Copg1 – Coatomer subunit gamma-1 in Rattus norvegicus [Q4AEF8]

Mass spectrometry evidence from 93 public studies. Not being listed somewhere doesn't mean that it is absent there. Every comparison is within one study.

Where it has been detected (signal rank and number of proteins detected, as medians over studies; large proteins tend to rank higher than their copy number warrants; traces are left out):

prostate; rank 160 of 3900 (1 study)
cardiomyocyte-neuron co-culture; rank 130 of 2500 (1 study)
cardiac fibroblasts; rank 180 of 2800 (1 study)
neurointermediate lobe of pituitary; rank 290 of 7400 (2 studies, 290 to 300)
RCS cells; rank 230 of 3400 (1 study)
astrocytes; rank 190 of 2200 (2 studies, 180 to 210)
spinal cord; rank 340 of 6700 (2 studies, 170 to 510)
submandibular gland; rank 400 of 4700 (1 study)
INS-1E cells; rank 480 of 6300 (2 studies, 290 to 670)
INS-1 cells; rank 540 of 5000 (1 study)
cultured neuronal cells; rank 630 of 6300 (1 study)
INS-1 832/13 cells; rank 470 of 3200 (1 study)
PC12 cells; rank 510 of 3600 (3 studies, 380 to 770)
biotube graft; rank 350 of 1600 (1 study)
primitive heart tube; rank 760 of 7100 (1 study)
Sertoli cells; rank 600 of 4400 (1 study)
heart primordium; rank 830 of 7200 (1 study)
NR8383 cells; rank 630 of 3700 (2 studies, 540 to 720)
ovary; rank 530 of 2400 (1 study)
cardiomyocytes; rank 640 of 3500 (4 studies, 300 to 1200)
C6 cells; rank 380 of 1100 (2 studies, 370 to 390)
R28 cells; rank 780 of 4200 (1 study)
oligodendrocyte precursor cells; rank 730 of 3400 (1 study)
heart ventricle; rank 580 of 2100 (1 study)
thymus; rank 800 of 3800 (1 study)
lung; rank 930 of 5100 (3 studies, 920 to 1300)
colon; rank 560 of 1800 (1 study)
bone marrow mesenchymal stromal cells; rank 1100 of 7300 (1 study)
cortical neurons; rank 760 of 3300 (2 studies, 640 to 870)
skin; rank 380 of 780 (1 study)
NR8383 macrophages; rank 530 of 1300 (1 study)
liver; rank 910 of 3300 (13 studies, middle half 690 to 1100)
kidney; rank 1200 of 5100 (5 studies, 970 to 1500)
periodontal ligament; rank 420 of 600 (1 study)
lateral septum; rank 1100 of 3800 (1 study)
kidney tubules; rank 1500 of 5900 (1 study)
spermatocytes; rank 1300 of 4300 (1 study)
primary hepatocytes; rank 950 of 2200 (1 study)
glomerulus; rank 1800 of 6200 (1 study)
spermatids; rank 1500 of 4200 (1 study)
heart; rank 1600 of 4500 (6 studies, 690 to 1900)
spleen; rank 1200 of 2600 (1 study)
trigeminal ganglion; rank 1700 of 4800 (1 study)
muscle; rank 940 of 1400 (1 study)
cochlea; rank 1100 of 2000 (1 study)
medial prefrontal cortex; rank 1900 of 4500 (1 study)
atrial cardiomyocytes; rank 1900 of 4400 (1 study)
medial amygdala; rank 2000 of 4500 (1 study)
heart left ventricle; rank 1700 of 3300 (4 studies, 1300 to 2000)
skeletal muscle; rank 1800 of 3400 (1 study)
testis; rank 1700 of 2900 (3 studies, 1600 to 2300)
hippocampus; rank 2200 of 4800 (7 studies, 1100 to 3000)
cerebral cortex; rank 2000 of 3900 (1 study)
neocortex; rank 1900 of 3300 (1 study)
frontal cortex; rank 2600 of 5800 (2 studies, 2000 to 3300)
brain; rank 2100 of 3500 (5 studies, 580 to 2500)
cerebellum molecular layer; rank 2900 of 5100 (1 study)
cerebellar white matter; rank 2900 of 4900 (1 study)
nucleus accumbens; rank 3400 of 5900 (2 studies, 2100 to 4700)

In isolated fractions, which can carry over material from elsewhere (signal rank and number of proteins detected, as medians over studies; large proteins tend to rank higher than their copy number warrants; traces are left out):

INS-1E cells, membranes; rank 270 of 9300 (1 study)
PC12 cells, culture medium; rank 430 of 1900 (1 study)
L6 myoblasts, membranes; rank 780 of 6200 (1 study)
cultured neuronal cells, culture medium; rank 620 of 2900 (1 study)
liver, microsomes; rank 1100 of 5400 (1 study)
INS-1E cells, cytoplasm; rank 1400 of 6800 (1 study)
INS-1E cells, nucleus; rank 1600 of 9300 (1 study)

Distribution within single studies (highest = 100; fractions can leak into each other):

lung 100, liver 78, kidney 74, spleen 57, down to brain 21
kidney 100, lung 99, skeletal muscle 66, testis 50
fractions of INS-1E cells: membranes 100, whole 36, cytoplasm 18, nucleus 16

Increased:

Tbx18 transduction vs GFP transduction — neonatal rat ventricular myocytes in culture — 1.4× (n=5)

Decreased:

VAMP7 knockout vs wild type — secreted proteins in the culture medium of rat PC12 cells — 2.9× (n=3)

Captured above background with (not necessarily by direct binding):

Tent5a wild-type pull-down vs uninduced control pull-down — anti-HA pull-downs from rat INS-1E cells — quantified only in Tent5a WT (n=4)
catalytically inactive Tent5a M1 pull-down vs uninduced control pull-down — anti-HA pull-downs from rat INS-1E cells — quantified only in Tent5a M1 (n=4)

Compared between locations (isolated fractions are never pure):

C6 glioma cells vs astrocytes — Rattus norvegicus — 2× lower (n=11)
defect callus with scaffold vs contralateral bone, diabetic rats, 21 days — femoral bone tissue of rats — 1.4× lower (n=4)
cytoplasm vs total lysate — Rattus norvegicus INS-1E cells — 2.6× lower (n=3)
membrane fraction vs total lysate — Rattus norvegicus INS-1E cells — 2.2× higher (n=3)
nucleus vs total lysate — Rattus norvegicus INS-1E cells — 2.3× lower (n=3)
liver vs brain — Rattus norvegicus — 3.1× higher (n=8, technical repeats)
testis vs liver, both fresh frozen — Rattus norvegicus — 3.1× lower (n=4)
testis vs kidney — Rattus norvegicus — 1.9× lower (n=4)